**Cell-surface proteins captured by surface biotinylation in hypoxic human U87MG glioma cells**

Human U87MG glioma cells were kept at 1% oxygen for 24 hours. They were then labelled on ice with a membrane-impermeable, disulfide-cleavable biotin, and the tagged proteins were captured on streptavidin. The comparison is a background capture from hypoxic cells whose surface biotin was stripped with the reducing agent MesNa before lysis.

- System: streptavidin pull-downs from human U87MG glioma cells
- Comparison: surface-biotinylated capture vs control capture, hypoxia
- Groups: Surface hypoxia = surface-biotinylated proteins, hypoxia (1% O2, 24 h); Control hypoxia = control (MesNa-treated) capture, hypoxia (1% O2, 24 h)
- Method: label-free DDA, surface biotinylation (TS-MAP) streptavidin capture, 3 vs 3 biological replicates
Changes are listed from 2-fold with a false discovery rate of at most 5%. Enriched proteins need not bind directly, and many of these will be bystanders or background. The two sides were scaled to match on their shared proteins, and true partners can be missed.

Of 1507 proteins tested, 437 were enriched.

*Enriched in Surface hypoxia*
gene_name	protein	fold_change	same_direction_in	q
ITGB1	Integrin beta-1	410x	3/3	2e-07
CD44	CD44 antigen	290x	3/3	0.001
ITGA5	Integrin alpha-5	230x	3/3	0.0002
SLC4A2	Anion exchange protein 2	150x	3/3	4e-06
SLC39A14	Metal cation symporter ZIP14	120x	3/3	2e-06
ITGAV	Integrin alpha-V	78x	3/3	2e-05
CA9	Carbonic anhydrase 9	76x	3/3	3e-05
HLA-DRB1	HLA class II histocompatibility antigen, DRB1 beta chain	76x	3/3	2e-05
LDLR	Low-density lipoprotein receptor	72x	3/3	2e-07
PTGFRN	Prostaglandin F2 receptor negative regulator	69x	3/3	2e-05
ITGA3	Integrin alpha-3	68x	3/3	2e-07
ANO6	Anoctamin-6	57x	3/3	3e-06
PROCR	Endothelial protein C receptor	51x	3/3	3e-06
PTPRK	Receptor-type tyrosine-protein phosphatase kappa	41x	3/3	1e-05
LGALS1	Galectin-1	40x	3/3	2e-07
SLC30A1	Proton-coupled zinc antiporter SLC30A1	29x	3/3	5e-06
ADAM9	Disintegrin and metalloproteinase domain-containing protein 9	28x	3/3	3e-06
NOTCH2	Neurogenic locus notch homolog protein 2	26x	3/3	3e-06
CTNNB1	Catenin beta-1	26x	3/3	0.0001
ATP1B1	Sodium/potassium-transporting ATPase subunit beta-1	25x	3/3	1e-05
ATP1B3	Sodium/potassium-transporting ATPase subunit beta-3	24x	3/3	7e-07
MCAM	Cell surface glycoprotein MUC18	23x	3/3	2e-05
HLA-C	HLA class I histocompatibility antigen, C alpha chain	22x	3/3	2e-07
TKT	Transketolase	20x	3/3	2e-05
RSL1D1	Ribosomal L1 domain-containing protein 1	19x	3/3	2e-05
ALDOA	Fructose-bisphosphate aldolase A	18x	3/3	5e-06
RPS24	Small ribosomal subunit protein eS24	17x	3/3	2e-05
CORO1C	Coronin-1C	16x	3/3	5e-05
ADGRE5	Adhesion G protein-coupled receptor E5	16x	3/3	4e-05
MYO1B	Unconventional myosin-Ib	15x	3/3	0.0002
LRP1	Prolow-density lipoprotein receptor-related protein 1	14x	3/3	1e-06
HLA-A	HLA class I histocompatibility antigen, A alpha chain	13x	3/3	2e-06
ARF4	ADP-ribosylation factor 4	12x	3/3	8e-06
CKAP4	Cytoskeleton-associated protein 4	12x	3/3	4e-07
ATP1A1	Sodium/potassium-transporting ATPase subunit alpha-1	12x	3/3	2e-07
PPP2R2A	Serine/threonine-protein phosphatase 2A 55 kDa regulatory subunit B alpha isoform	12x	3/3	0.001
RPL32	Large ribosomal subunit protein eL32	12x	3/3	3e-05
NT5DC1	5'-nucleotidase domain-containing protein 1	12x	3/3	6e-05
SMC1A	Structural maintenance of chromosomes protein 1A	11x	3/3	0.0002
CALR	Calreticulin	11x	3/3	2e-05
RRBP1	Ribosome-binding protein 1	11x	3/3	0.0001
SLC16A1	Monocarboxylate transporter 1	11x	3/3	8e-05
SLC35E1	Solute carrier family 35 member E1	11x	3/3	4e-05
SLC3A2	Amino acid transporter heavy chain SLC3A2	11x	3/3	2e-07
SIRPA	Tyrosine-protein phosphatase non-receptor type substrate 1	10x	3/3	7e-05
RPL4	Large ribosomal subunit protein uL4	10x	3/3	1e-06
MYO1E	Unconventional myosin-Ie	10x	3/3	0.0001
LRRC15	Leucine-rich repeat-containing protein 15	9.7x	3/3	4e-05
AXL	Tyrosine-protein kinase receptor UFO	9.6x	3/3	0.0002
RPL18A	Large ribosomal subunit protein eL20	9.6x	3/3	8e-07
PLXNB2	Plexin-B2	9.4x	3/3	0.0001
LIMS1	LIM and senescent cell antigen-like-containing domain protein 1	9.3x	3/3	0.002
PRKDC	DNA-dependent protein kinase catalytic subunit	9.3x	3/3	7e-06
LARS1	Leucine--tRNA ligase, cytoplasmic	9.3x	3/3	5e-05
CAV1	Caveolin-1	8.8x	3/3	0.005
RPL7	Large ribosomal subunit protein uL30	8.4x	3/3	2e-06
DNM1	Dynamin-1	8.3x	3/3	0.0001
CKAP5	Cytoskeleton-associated protein 5	8.3x	3/3	0.0008
VCP	Transitional endoplasmic reticulum ATPase	8.3x	3/3	0.01
BOLA2	BolA-like protein 2	8.3x	3/3	1e-05
MAP4K4	Mitogen-activated protein kinase kinase kinase kinase 4	8.1x	3/3	0.0008
RPL10A	Large ribosomal subunit protein uL1	8.1x	3/3	3e-05
EIF6	Eukaryotic translation initiation factor 6	8.1x	3/3	0.002
TPI1	Triosephosphate isomerase	8.1x	3/3	5e-05
MSN	Moesin	7.9x	3/3	0.004
CSPG4	Chondroitin sulfate proteoglycan 4	7.9x	3/3	7e-05
DST	Dystonin	7.9x	3/3	0.002
ARHGEF1	Rho guanine nucleotide exchange factor 1	7.8x	3/3	0.0003
SEPTIN2	Septin-2	7.6x	3/3	0.0001
SPPL2A	Signal peptide peptidase-like 2A	7.6x	3/3	0.0001
DNAJC13	DnaJ homolog subfamily C member 13	7.5x	3/3	0.0001
AIMP2	Aminoacyl tRNA synthase complex-interacting multifunctional protein 2	7.5x	3/3	3e-05
AIMP1	Aminoacyl tRNA synthase complex-interacting multifunctional protein 1	7.3x	3/3	9e-05
SLC38A2	Sodium-coupled neutral amino acid symporter 2	7.3x	3/3	0.0001
CAD	Multifunctional protein CAD	7.2x	3/3	0.0003
STT3A	Dolichyl-diphosphooligosaccharide--protein glycosyltransferase subunit STT3A	7.1x	3/3	2e-05
TFPI2	Tissue factor pathway inhibitor 2	7.1x	3/3	5e-07
PDGFRB	Platelet-derived growth factor receptor beta	7x	3/3	0.0003
GLUD1	Glutamate dehydrogenase 1, mitochondrial	7x	3/3	0.0002
TECR	Very-long-chain enoyl-CoA reductase	7x	3/3	0.0005
LGALS3	Galectin-3	6.9x	3/3	1e-05
RPL3	Large ribosomal subunit protein uL3	6.8x	3/3	5e-07
NT5E	5'-nucleotidase	6.8x	3/3	5e-06
ERLIN1	Erlin-1	6.8x	3/3	3e-05
PES1	Pescadillo homolog	6.8x	3/3	0.001
MYO1C	Unconventional myosin-Ic	6.7x	3/3	0.003
MMP14	Matrix metalloproteinase-14	6.7x	3/3	0.002
NRP2	Neuropilin-2	6.7x	3/3	0.0004
SLC2A3	Solute carrier family 2, facilitated glucose transporter member 3	6.5x	3/3	0.0004
FAS	Tumor necrosis factor receptor superfamily member 6	6.5x	3/3	0.0008
PNPLA6	Patatin-like phospholipase domain-containing protein 6	6.5x	3/3	0.0002
RPL7A	Large ribosomal subunit protein eL8	6.4x	3/3	5e-07
RPS17	Small ribosomal subunit protein eS17	6.4x	3/3	2e-05
PPP2CA	Serine/threonine-protein phosphatase 2A catalytic subunit alpha isoform	6.4x	3/3	7e-06
EIF3L	Eukaryotic translation initiation factor 3 subunit L	6.3x	3/3	0.0003
BTN2A1	Butyrophilin subfamily 2 member A1	6.2x	3/3	0.0002
PAK4	Serine/threonine-protein kinase PAK 4	6.2x	3/3	5e-05
DHCR7	7-dehydrocholesterol reductase	6.2x	3/3	0.0005
EGFR	Epidermal growth factor receptor	6.2x	3/3	2e-05
RPL38	Large ribosomal subunit protein eL38	6.2x	3/3	9e-05
IARS1	Isoleucine--tRNA ligase, cytoplasmic	6.1x	3/3	4e-05
ATP1A3	Sodium/potassium-transporting ATPase subunit alpha-3	6.1x	3/3	4e-05
NAGK	N-acetyl-D-glucosamine kinase	6.1x	3/3	0.0001
MIF	Macrophage migration inhibitory factor	6.1x	3/3	6e-06
STEAP3	Metalloreductase STEAP3	6.1x	3/3	0.0007
UTRN	Utrophin	6x	3/3	0.0001
RANBP2	E3 SUMO-protein ligase RanBP2	6x	3/3	0.0004
PSMA7	Proteasome subunit alpha type-7	5.9x	3/3	0.0002
DYNC1H1	Cytoplasmic dynein 1 heavy chain 1	5.9x	3/3	1e-06
PLEC	Plectin	5.8x	3/3	8e-07
ARHGEF2	Rho guanine nucleotide exchange factor 2	5.8x	3/3	2e-06
RPS8	Small ribosomal subunit protein eS8	5.7x	3/3	2e-07
COTL1	Coactosin-like protein	5.7x	3/3	0.0002
SPTAN1	Spectrin alpha chain, non-erythrocytic 1	5.6x	3/3	0.0002
GOLGB1	Golgin subfamily B member 1	5.6x	3/3	0.0004
SF3B1	Splicing factor 3B subunit 1	5.6x	3/3	3e-05
SLC5A3	Sodium/myo-inositol cotransporter	5.5x	3/3	0.002
PLIN3	Perilipin-3	5.4x	3/3	0.0004
PFN1	Profilin-1	5.3x	3/3	0.0001
RAD50	DNA repair protein RAD50	5.3x	3/3	0.0004
COPA	Coatomer subunit alpha	5.3x	3/3	1e-06
RPS9	Small ribosomal subunit protein uS4	5.3x	3/3	4e-05
PCMT1	Protein-L-isoaspartate(D-aspartate) O-methyltransferase	5.3x	3/3	3e-05
MKI67	Proliferation marker protein Ki-67	5.3x	3/3	0.02
PSMB6	Proteasome subunit beta type-6	5.3x	3/3	2e-05
CMPK1	UMP-CMP kinase	5.2x	3/3	0.0009
PSMD3	26S proteasome non-ATPase regulatory subunit 3	5.2x	3/3	2e-05
TMEM30A	Cell cycle control protein 50A	5.2x	3/3	0.002
CDH2	Cadherin-2	5.1x	3/3	1e-05
EPHA2	Ephrin type-A receptor 2	5.1x	3/3	0.0003
SSBP1	Single-stranded DNA-binding protein, mitochondrial	5.1x	3/3	4e-05
CLTC	Clathrin heavy chain 1	5x	3/3	3e-06
GANAB	Neutral alpha-glucosidase AB	4.9x	3/3	5e-06
RPL26	Large ribosomal subunit protein uL24	4.7x	3/3	0.0002
GNL3	Guanine nucleotide-binding protein-like 3	4.7x	3/3	0.0003
CHD4	Chromodomain-helicase-DNA-binding protein 4	4.7x	3/3	0.0004
HIP1	Huntingtin-interacting protein 1	4.7x	3/3	0.003
H2AC20	Histone H2A type 2-C	4.6x	3/3	5e-05
ADGRG1	Adhesion G-protein coupled receptor G1	4.5x	3/3	0.001
RPL14	Large ribosomal subunit protein eL14	4.5x	3/3	1e-05
RPL36	Large ribosomal subunit protein eL36	4.5x	3/3	0.0003
EPRS1	Bifunctional glutamate/proline--tRNA ligase	4.5x	3/3	2e-06
RPRD1B	Regulation of nuclear pre-mRNA domain-containing protein 1B	4.4x	3/3	0.0002
PRDX3	Thioredoxin-dependent peroxide reductase, mitochondrial	4.4x	3/3	6e-05
RPL34	Large ribosomal subunit protein eL34	4.4x	3/3	2e-06
RPL28	Large ribosomal subunit protein eL28	4.4x	3/3	2e-06
MYBBP1A	Myb-binding protein 1A	4.3x	3/3	0.004
ATP6V1C1	V-type proton ATPase subunit C 1	4.3x	3/3	0.008
HUWE1	E3 ubiquitin-protein ligase HUWE1	4.2x	3/3	3e-05
PSMC6	26S proteasome regulatory subunit 10B	4.2x	3/3	0.0006
RTN4	Reticulon-4	4.2x	3/3	0.0003
ARL3	ADP-ribosylation factor-like protein 3	4.1x	3/3	0.001
HSDL2	Hydroxysteroid dehydrogenase-like protein 2	4.1x	3/3	0.01
SLC27A4	Long-chain fatty acid transport protein 4	4.1x	3/3	0.002
LRSAM1	E3 ubiquitin-protein ligase LRSAM1	4.1x	2/2	0.006
TRIP12	E3 ubiquitin-protein ligase TRIP12	4.1x	3/3	0.0005
SMC4	Structural maintenance of chromosomes protein 4	4.1x	3/3	0.002
MBOAT7	Membrane-bound acylglycerophosphatidylinositol O-acyltransferase MBOAT7	4x	3/3	0.002
DDX54	ATP-dependent RNA helicase DDX54	4x	3/3	0.0007
ARPC4	Actin-related protein 2/3 complex subunit 4	4x	3/3	0.0007
IGF2R	Cation-independent mannose-6-phosphate receptor	4x	3/3	0.0001
SUGP2	SURP and G-patch domain-containing protein 2	4x	3/3	0.01
TRAP1	Heat shock protein 75 kDa, mitochondrial	3.9x	3/3	0.02
FH	Fumarate hydratase, mitochondrial	3.9x	3/3	4e-05
SPTBN1	Spectrin beta chain, non-erythrocytic 1	3.9x	3/3	0.0004
PRPF8	Pre-mRNA-processing-splicing factor 8	3.9x	3/3	0.003
DERL2	Derlin-2	3.8x	3/3	0.0002
RPL27A	Large ribosomal subunit protein uL15	3.8x	3/3	1e-06
PHB2	Prohibitin-2	3.7x	3/3	8e-06
PSMA3	Proteasome subunit alpha type-3	3.7x	3/3	0.0001
ATP5F1C	ATP synthase F(1) complex subunit gamma, mitochondrial	3.7x	3/3	0.0003
CSNK2A2	Casein kinase II subunit alpha'	3.7x	3/3	0.007
RRP12	RRP12-like protein	3.7x	3/3	0.04
RPL6	Large ribosomal subunit protein eL6	3.7x	3/3	7e-06
CSNK2B	Casein kinase II subunit beta	3.7x	3/3	0.03
EXOC1	Exocyst complex component 1	3.6x	3/3	0.007
RPS6	Small ribosomal subunit protein eS6	3.6x	3/3	6e-06
MAPK1	Mitogen-activated protein kinase 1	3.6x	3/3	0.006
P4HB	Protein disulfide-isomerase	3.6x	3/3	3e-05
KTN1	Kinectin	3.6x	3/3	0.0008
ENO2	Gamma-enolase	3.6x	3/3	6e-06
ATP2B1	Plasma membrane calcium-transporting ATPase 1	3.6x	3/3	0.005
SLC25A22	Mitochondrial glutamate carrier 1	3.6x	3/3	0.001
PDCD6	Programmed cell death protein 6	3.5x	3/3	0.001
AARS1	Alanine--tRNA ligase, cytoplasmic	3.5x	3/3	0.0004
TFPI	Tissue factor pathway inhibitor	3.5x	3/3	0.0005
WARS1	Tryptophan--tRNA ligase, cytoplasmic	3.5x	3/3	0.0009
CAPZB	F-actin-capping protein subunit beta	3.5x	3/3	0.0006
EPDR1	Mammalian ependymin-related protein 1	3.4x	3/3	4e-05
ATP5PO	ATP synthase peripheral stalk subunit OSCP, mitochondrial	3.4x	3/3	0.001
SEC16A	Protein transport protein Sec16A	3.4x	3/3	0.0006
SMC3	Structural maintenance of chromosomes protein 3	3.4x	3/3	0.002
COL6A3	Collagen alpha-3(VI) chain	3.4x	3/3	0.0002
SSR3	Translocon-associated protein subunit gamma	3.4x	3/3	0.0002
XPO1	Exportin-1	3.4x	3/3	0.0003
TXNDC5	Thioredoxin domain-containing protein 5	3.3x	3/3	0.003
WASHC2C	WASH complex subunit 2C	3.3x	3/3	0.01
STOML2	Stomatin-like protein 2, mitochondrial	3.3x	3/3	4e-05
PPFIBP1	Liprin-beta-1	3.3x	3/3	0.0009
PDIA6	Protein disulfide-isomerase A6	3.3x	3/3	8e-05
SLC12A4	Solute carrier family 12 member 4	3.2x	3/3	0.02
TUBG1	Tubulin gamma-1 chain	3.2x	3/3	0.0003
CNOT1	CCR4-NOT transcription complex subunit 1	3.2x	3/3	0.01
RPS11	Small ribosomal subunit protein uS17	3.1x	3/3	2e-06
VAT1	Synaptic vesicle membrane protein VAT-1 homolog	3.1x	3/3	0.009
CYFIP1	Cytoplasmic FMR1-interacting protein 1	3.1x	3/3	0.0004
CUL2	Cullin-2	3.1x	3/3	0.002
H1-3	Histone H1.3	3.1x	3/3	0.001
ALDH1A3	Retinaldehyde dehydrogenase 3	3.1x	3/3	0.003
PHB1	Prohibitin 1	3.1x	3/3	3e-06
AP3B1	AP-3 complex subunit beta-1	3.1x	3/3	0.003
ROCK2	Rho-associated protein kinase 2	3x	3/3	0.002
TGFBI	Transforming growth factor-beta-induced protein ig-h3	3x	3/3	0.0002
RPL8	Large ribosomal subunit protein uL2	3x	3/3	3e-06
VDAC2	Non-selective voltage-gated ion channel VDAC2	3x	3/3	3e-06
SCYL1	N-terminal kinase-like protein	3x	3/3	0.001
USO1	General vesicular transport factor p115	3x	3/3	0.0002
LGALS3BP	Galectin-3-binding protein	3x	3/3	0.007
SEPTIN7	Septin-7	3x	3/3	0.004
DDX21	Nucleolar RNA helicase 2	3x	3/3	0.0002
NCAPD2	Condensin complex subunit 1	3x	3/3	0.004
TARS2	Threonine--tRNA ligase, mitochondrial	2.9x	3/3	0.002
DDX3X	ATP-dependent RNA helicase DDX3X	2.9x	3/3	3e-05
CNOT3	CCR4-NOT transcription complex subunit 3	2.9x	3/3	0.001
STT3B	Dolichyl-diphosphooligosaccharide--protein glycosyltransferase subunit STT3B	2.9x	3/3	0.001
ILK	Scaffold protein ILK	2.9x	3/3	0.0002
PPA1	Inorganic pyrophosphatase	2.9x	3/3	0.0006
EIF2B4	Translation initiation factor eIF2B subunit delta	2.9x	3/3	0.002
FTH1	Ferritin heavy chain	2.9x	3/3	0.002
SLC1A5	Neutral amino acid transporter B(0)	2.9x	3/3	0.0005
RPL27	Large ribosomal subunit protein eL27	2.9x	3/3	0.0007
OXCT1	Succinyl-CoA:3-ketoacid coenzyme A transferase 1, mitochondrial	2.9x	3/3	0.0005
COPB2	Coatomer subunit beta'	2.9x	3/3	0.0005
UQCRC2	Cytochrome b-c1 complex subunit 2, mitochondrial	2.9x	3/3	0.007
ASNS	Asparagine synthetase [glutamine-hydrolyzing]	2.9x	3/3	5e-05
TMEM214	Transmembrane protein 214	2.8x	3/3	0.002
PMVK	Phosphomevalonate kinase	2.8x	3/3	0.0007
RPL10	Large ribosomal subunit protein uL16	2.8x	3/3	3e-06
RPS2	Small ribosomal subunit protein uS5	2.8x	3/3	3e-06
MVP	Major vault protein	2.8x	3/3	1e-06
POLDIP2	Polymerase delta-interacting protein 2	2.8x	3/3	0.01
MACF1	Microtubule-actin cross-linking factor 1, isoforms 1/2/3/4/5	2.8x	3/3	0.003
DCK	Deoxycytidine kinase	2.8x	3/3	0.004
PPIB	Peptidyl-prolyl cis-trans isomerase B	2.8x	3/3	0.002
GNB1	Guanine nucleotide-binding protein G(I)/G(S)/G(T) subunit beta-1	2.7x	3/3	4e-05
SLFN5	Schlafen family member 5	2.7x	3/3	0.01
RPS13	Small ribosomal subunit protein uS15	2.7x	3/3	0.0006
KPNB1	Importin subunit beta-1	2.7x	3/3	1e-05
TOP1	DNA topoisomerase 1	2.7x	3/3	0.0003
GJA1	Gap junction alpha-1 protein	2.6x	3/3	0.006
GCN1	Stalled ribosome sensor GCN1	2.6x	3/3	5e-05
AFG3L2	Mitochondrial inner membrane m-AAA protease component AFG3L2	2.6x	3/3	0.006
MAPRE2	Microtubule-associated protein RP/EB family member 2	2.6x	3/3	0.005
PSMA1	Proteasome subunit alpha type-1	2.6x	3/3	0.0005
NCKAP1	Nck-associated protein 1	2.6x	3/3	0.001
LRPPRC	Leucine-rich PPR motif-containing protein, mitochondrial	2.6x	3/3	0.01
ABRAXAS2	BRISC complex subunit Abraxas 2	2.6x	3/3	0.002
PSMC4	26S proteasome regulatory subunit 6B	2.6x	3/3	0.0002
LAP3	Cytosol aminopeptidase	2.6x	3/3	7e-05
ATP2B4	Plasma membrane calcium-transporting ATPase 4	2.6x	3/3	0.0003
HP1BP3	Heterochromatin protein 1-binding protein 3	2.5x	3/3	5e-05
ACTR10	Actin-related protein 10	2.5x	3/3	0.001
ZNF326	DBIRD complex subunit ZNF326	2.5x	3/3	0.003
AP2M1	AP-2 complex subunit mu	2.5x	3/3	2e-05
CPOX	Oxygen-dependent coproporphyrinogen-III oxidase, mitochondrial	2.5x	3/3	0.02
SEC22B	Vesicle-trafficking protein SEC22b	2.4x	3/3	0.0001
TCF25	Ribosome quality control complex subunit TCF25	2.4x	3/3	0.002
ACAA2	3-ketoacyl-CoA thiolase, mitochondrial	2.4x	3/3	0.002
FDFT1	Squalene synthase	2.4x	3/3	0.0005
COPS2	COP9 signalosome complex subunit 2	2.4x	3/3	0.02
PYGB	Glycogen phosphorylase, brain form	2.4x	3/3	0.0006
PTDSS2	Phosphatidylserine synthase 2	2.4x	3/3	0.006
EIF3A	Eukaryotic translation initiation factor 3 subunit A	2.4x	3/3	2e-05
PSMC3	26S proteasome regulatory subunit 6A	2.4x	3/3	0.004
DPYSL3	Dihydropyrimidinase-related protein 3	2.4x	3/3	0.0006
YTHDC1	YTH domain-containing protein 1	2.4x	3/3	0.006
CDH13	Cadherin-13	2.3x	3/3	0.0008
RPL21	Large ribosomal subunit protein eL21	2.3x	3/3	1e-05
FXR2	RNA-binding protein FXR2	2.3x	3/3	0.0006
RPS3	Small ribosomal subunit protein uS3	2.3x	3/3	5e-05
EIF2A	Eukaryotic translation initiation factor 2A	2.3x	3/3	0.03
MPRIP	Myosin phosphatase Rho-interacting protein	2.3x	3/3	0.0008
NCAPH	Condensin complex subunit 2	2.3x	3/3	0.006
STXBP1	Syntaxin-binding protein 1	2.3x	3/3	0.0006
CAPZA1	F-actin-capping protein subunit alpha-1	2.2x	3/3	0.0003
RACK1	Small ribosomal subunit protein RACK1	2.2x	3/3	6e-05
SYNCRIP	Heterogeneous nuclear ribonucleoprotein Q	2.2x	3/3	5e-05
RPS16	Small ribosomal subunit protein uS9	2.2x	3/3	4e-05
PSMC1	26S proteasome regulatory subunit 4	2.2x	3/3	0.0001
GNB2	Guanine nucleotide-binding protein G(I)/G(S)/G(T) subunit beta-2	2.2x	3/3	0.0009
PSMD14	26S proteasome non-ATPase regulatory subunit 14	2.2x	3/3	0.001
PSMC5	26S proteasome regulatory subunit 8	2.2x	3/3	0.0003
NDUFA10	NADH dehydrogenase [ubiquinone] 1 alpha subcomplex subunit 10, mitochondrial	2.2x	3/3	0.01
SHC1	SHC-transforming protein 1	2.1x	3/3	0.003
ACTR3	Actin-related protein 3	2.1x	3/3	0.01
EIF2AK2	Interferon-induced, double-stranded RNA-activated protein kinase	2.1x	3/3	0.02
HBS1L	HBS1-like protein	2.1x	3/3	0.02
EIF3B	Eukaryotic translation initiation factor 3 subunit B	2.1x	3/3	0.002
VPS51	Vacuolar protein sorting-associated protein 51 homolog	2.1x	3/3	0.003
PARK7	Parkinson disease protein 7	2.1x	3/3	0.01
ABCE1	ATP-binding cassette sub-family E member 1	2.1x	3/3	0.0008
SLC2A1	Solute carrier family 2, facilitated glucose transporter member 1	2.1x	3/3	0.0005
RPL23	Large ribosomal subunit protein uL14	2.1x	3/3	0.0001
NAPA	Alpha-soluble NSF attachment protein	2.1x	3/3	0.003
TRIP4	Activating signal cointegrator 1	2.1x	3/3	0.01
IPO5	Importin-5	2.1x	3/3	0.002
HNRNPF	Heterogeneous nuclear ribonucleoprotein F	2.1x	3/3	0.005
DSTN	Destrin	2x	3/3	0.01
RPL5	Large ribosomal subunit protein uL18	2x	3/3	0.0003
RPL9	Large ribosomal subunit protein uL6	2x	3/3	0.001
SMG1	Serine/threonine-protein kinase SMG1	2x	3/3	0.001
RPL12	Large ribosomal subunit protein uL11	2x	3/3	0.002
SMC2	Structural maintenance of chromosomes protein 2	2x	3/3	0.0005
RPL18	Large ribosomal subunit protein eL18	2x	3/3	0.004
IDH2	Isocitrate dehydrogenase [NADP], mitochondrial	2x	3/3	0.0005
ATAD3A	ATPase family AAA domain-containing protein 3A	2x	3/3	0.02
TCAF1	TRPM8 channel-associated factor 1	2x	3/3	0.007
MCM5	DNA replication licensing factor MCM5	2x	3/3	0.02
RDH11	Retinol dehydrogenase 11	2x	3/3	0.0003
KIAA1217	Sickle tail protein homolog	2x	3/3	0.006

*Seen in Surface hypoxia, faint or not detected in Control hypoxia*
symbol	description	replicates_detected
CD151	CD151 antigen	3/3
ALCAM	CD166 antigen	3/3
DCBLD2	Discoidin, CUB and LCCL domain-containing protein 2	3/3
ITGA2	Integrin alpha-2	3/3
SLC7A5	Large neutral amino acids transporter small subunit 1	3/3
BSG	Basigin	3/3
ITGB3	Integrin beta-3	3/3
TPBG	Trophoblast glycoprotein	3/3
NCSTN	Nicastrin	3/3
NECTIN2	Nectin-2	3/3
CD70	CD70 antigen	3/3
BCAS3	BCAS3 microtubule associated cell migration factor	3/3
IGSF8	Immunoglobulin superfamily member 8	3/3
MPZL1	Myelin protein zero-like protein 1	3/3
GLIPR1	Glioma pathogenesis-related protein 1	3/3
SLC6A6	Sodium- and chloride-dependent taurine transporter	3/3
RPL37A	Large ribosomal subunit protein eL43	3/3
F3	Tissue factor	3/3
ECHS1	Enoyl-CoA hydratase, mitochondrial	3/3
HLA-DRA	HLA class II histocompatibility antigen, DR alpha chain	3/3
NPTN	Neuroplastin	3/3
NFASC	Neurofascin	3/3
DNPEP	Aspartyl aminopeptidase	3/3
SDC4	Syndecan-4	3/3
PIEZO1	Piezo-type mechanosensitive ion channel component 1	3/3
MME	Neprilysin	3/3
ABCC1	Multidrug resistance-associated protein 1	3/3
CLMP	CXADR-like membrane protein	3/3
RELL1	RELT-like protein 1	3/3
MYO5A	Unconventional myosin-Va	3/3
TMEM237	Transmembrane protein 237	3/3
JAM2	Junctional adhesion molecule B	3/3
LAMP1	Lysosome-associated membrane glycoprotein 1	3/3
FN3KRP	Ketosamine-3-kinase	3/3
SEMA7A	Semaphorin-7A	3/3
ENPP1	Ectonucleotide pyrophosphatase/phosphodiesterase family member 1	3/3
F11R	Junctional adhesion molecule A	3/3
SLC4A7	Sodium bicarbonate cotransporter 3	3/3
LRRC8E	Volume-regulated anion channel subunit LRRC8E	3/3
EFNB2	Ephrin-B2	3/3
SLC9A1	Sodium/hydrogen exchanger 1	3/3
VCL	Vinculin	3/3
ANTXR2	Anthrax toxin receptor 2	3/3
HLA-B	HLA class I histocompatibility antigen, B alpha chain	3/3
TPM4	Tropomyosin alpha-4 chain	3/3
SLC44A1	Choline transporter-like protein 1	3/3
ERLIN2	Erlin-2	3/3
ROBO1	Roundabout homolog 1	3/3
SLC7A1	High affinity cationic amino acid transporter 1	3/3
PCDHB9	Protocadherin beta-9	3/3
FAM234A	Protein FAM234A	3/3
WASHC4	WASH complex subunit 4	3/3
SEPTIN11	Septin-11	3/3
CAMK2G	Calcium/calmodulin-dependent protein kinase type II subunit gamma	3/3
ABHD11	sn-1-specific diacylglycerol lipase ABHD11	3/3
TNFRSF10B	Tumor necrosis factor receptor superfamily member 10B	3/3
DAG1	Dystroglycan 1	3/3
VASN	Vasorin	3/3
JAM3	Junctional adhesion molecule C	3/3
GREM1	Gremlin-1	3/3
YWHAQ	14-3-3 protein theta	3/3
SLC12A2	Solute carrier family 12 member 2	3/3
RPL26L1	Ribosomal protein uL24-like	3/3
SCAMP2	Secretory carrier-associated membrane protein 2	3/3
NUBP2	Cytosolic Fe-S cluster assembly factor NUBP2	3/3
IL6ST	Interleukin-6 receptor subunit beta	3/3
ADAM10	Disintegrin and metalloproteinase domain-containing protein 10	3/3
DNM1L	Dynamin-1-like protein	3/3
KIDINS220	Kinase D-interacting substrate of 220 kDa	3/3
TMEM132A	Transmembrane protein 132A	3/3
DHX30	ATP-dependent RNA helicase DHX30	3/3
HLA-H	Putative HLA class I histocompatibility antigen, alpha chain H	3/3
GGT3P	Putative glutathione hydrolase 3 proenzyme	3/3
IGFBP3	Insulin-like growth factor-binding protein 3	3/3
MDH2	Malate dehydrogenase, mitochondrial	3/3
ICAM1	Intercellular adhesion molecule 1	3/3
PLAUR	Urokinase plasminogen activator surface receptor	3/3
UBR5	E3 ubiquitin-protein ligase UBR5	3/3
NUP205	Nuclear pore complex protein Nup205	3/3
ITPR3	Inositol 1,4,5-trisphosphate-gated calcium channel ITPR3	3/3
DDX52	Probable ATP-dependent RNA helicase DDX52	3/3
NUP188	Nucleoporin NUP188	3/3
MTCH2	Mitochondrial carrier homolog 2	3/3
PRMT5	Protein arginine N-methyltransferase 5	3/3
DDX27	Probable ATP-dependent RNA helicase DDX27	3/3
LAYN	Layilin	3/3
VLDLR	Very low-density lipoprotein receptor	3/3
NPC1	NPC intracellular cholesterol transporter 1	3/3
HSPA4	Heat shock 70 kDa protein 4	3/3
CIRBP	Cold-inducible RNA-binding protein	3/3
RAI14	Ankycorbin	3/3
MDH1	Malate dehydrogenase, cytoplasmic	3/3
LMF2	Lipase maturation factor 2	3/3
CRKL	Crk-like protein	3/3
NCAM1	Neural cell adhesion molecule 1	3/3
DPP4	Dipeptidyl peptidase 4	3/3
TMT1B	Thiol S-methyltransferase TMT1B	3/3
CACNA2D1	Voltage-dependent calcium channel subunit alpha-2/delta-1	3/3
SLC5A6	Sodium-dependent multivitamin transporter	3/3
ALDOC	Fructose-bisphosphate aldolase C	3/3
YWHAZ	14-3-3 protein zeta/delta	3/3
IDH3G	Isocitrate dehydrogenase [NAD] subunit gamma, mitochondrial	3/3
MYCBP2	E3 ubiquitin-protein ligase MYCBP2	3/3
LBR	Delta(14)-sterol reductase LBR	3/3
NAT10	RNA cytidine acetyltransferase	3/3
RPS19	Small ribosomal subunit protein eS19	3/3
GRB10	Growth factor receptor-bound protein 10	3/3
PEX11B	Peroxisomal membrane protein 11B	3/3
ITFG1	T-cell immunomodulatory protein	3/3
MYADM	Myeloid-associated differentiation marker	3/3
SDC1	Syndecan-1	3/3
TOMM70	Mitochondrial import receptor subunit TOM70	3/3
DSG2	Desmoglein-2	3/3
KTI12	Protein KTI12 homolog	3/3
FLOT1	Flotillin-1	3/3
PRAF2	PRA1 family protein 2	3/3
STUB1	E3 ubiquitin-protein ligase CHIP	3/3

Integrins (beta-1, alpha-5, alpha-V, alpha-3) and CD44 dominate the enriched set. Carbonic anhydrase 9, a classic hypoxia-inducible surface enzyme, is strongly enriched, and basigin and CD70 were not detected in the background capture. Fold values reflect enrichment over a nonspecific background rather than surface abundance.